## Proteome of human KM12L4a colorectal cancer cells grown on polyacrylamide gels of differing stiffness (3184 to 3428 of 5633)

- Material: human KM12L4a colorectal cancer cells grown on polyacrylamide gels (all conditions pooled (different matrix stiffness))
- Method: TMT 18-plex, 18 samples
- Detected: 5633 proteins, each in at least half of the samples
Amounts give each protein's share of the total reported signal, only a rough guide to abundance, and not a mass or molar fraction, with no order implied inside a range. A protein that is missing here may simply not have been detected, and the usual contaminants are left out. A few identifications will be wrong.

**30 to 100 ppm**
- AATF
- ABCC4
- ACTR5
- ADPGK
- AFG2B
- ANK1
- AP3S1
- ARIH1
- ARL8A
- ARPC3
- ATAD3B
- ATF2
- ATP7A
- BCL2L14
- BEND3
- BLVRA
- BMP2K
- BPGM
- BUD13
- C1orf52
- CAMK2G
- CAMSAP2
- CANT1
- CAPZA2
- CARNMT1
- CASP8AP2
- CAVIN1
- CBLL1
- CC2D1B
- CCDC22
- CDK4
- CHEK1
- CHMP4A
- CLCC1
- COG6
- COIL
- COQ5
- CWC25
- CYB5R2
- DAZAP1
- DCAF7
- DCTD
- DENND2D
- DERL1
- DGLUCY
- DMAP1
- DNAAF10
- DNAJC21
- DPH2
- DYNLL1
- DYRK1A
- EED
- EHBP1L1
- EIF2AK4
- ELMO2
- ELMOD2
- ELP6
- ENTR1
- EPHB4
- ERP29
- EXD2
- EXOSC1
- FAM76B
- FASTKD5
- FCHO2
- FLAD1
- FLYWCH2
- FYTTD1
- GALNT1
- GALNT12
- GALNT5
- GATAD2B
- GATD3
- GEMIN4
- GK/GK3
- GNS
- GPALPP1
- GPS2
- GRK2
- HARS2
- HEATR5A
- HJURP
- HOOK2
- HOOK3
- IFI35
- INTS12
- ITFG1
- ITM2C
- JPH1
- JSRP1
- KAT8
- KDM5C
- KIN
- KPNA1
- LAMC1
- LCLAT1
- LCMT1
- LENG8
- LGALS3
- LMAN2L
- LRRFIP2
- LRWD1
- LTN1
- MADD
- MARS2
- MBNL1/MBNL2
- METTL5
- MRM3
- MRPL20
- MRPL30
- MRPL4
- MRPL44
- MRPL55
- MRPS17
- MSRA
- MTCL1
- NCOA2
- NDUFA12
- NDUFA13
- NDUFA7
- NDUFB3
- NDUFB4
- NEDD8
- NELFCD
- NOB1
- NPC1
- NRDE2
- NSMCE4A
- NTMT1
- NUDT16L1
- NUP35
- NUP37
- NUP58
- OSBPL9
- OTUD6B
- P4HA2
- PAFAH1B2
- PALD1
- PANK3
- PARL
- PARP9
- PAXBP1
- PDP1
- PELO
- PEX14
- PHKG2
- PIBF1
- PIGU
- PIK3C3
- PIK3R1
- PKN1
- PLGRKT
- PML
- PNPLA6
- POLE
- POLR3E
- POLR3F
- PON3
- PPIL3
- PPP1R9A
- PPP2R5C
- PRDX5
- PRIM1
- PRR15
- PRXL2A
- PSMB3
- PTGR3
- PTP4A1
- PUM2
- RASAL2/DAB2IP
- RBM7
- RCL1
- RER1
- RHOT2
- RLIG1
- RMND1
- RRAGA/RRAGB
- RSRC1
- RTKN
- RTN1
- SDC4
- SDCCAG8
- SDE2
- SEL1L3
- SEPTIN10
- SF3B5
- SFXN2
- SGF29
- SH3GLB2
- SHC1
- SHPK
- SIPA1L1
- SIRT1
- SKIC3
- SLC1A5
- SLC25A20
- SLC39A14
- SLC44A1
- SLIRP
- SMC5
- SMS
- SNRPG/SNRPGP15
- SNU13
- SORT1
- SPAG5
- SRBD1
- SRGAP2
- SSR4
- STARD10
- STXBP5
- SYNRG
- TAP1
- TDRD7
- TENT4B
- THOC6
- TIMELESS
- TK1
- TOR1A
- TRAM1
- TRAPPC9
- TRIM24
- TRIM56
- TRIOBP
- TRMT2A
- TRMT61A
- TSPAN13
- TUBB8
- UBE2D2/UBE2D3
- UFSP2
- USP28
- VPS45
- VPS53
- WBP4
- WDR12
- WDR26
- WDR6
- WDSUB1
- WTAP
- YY2/YY1
- ZBTB40
- ZMYM4
- ZNF460
- ZNF830
- ZNFX1
- ZNHIT6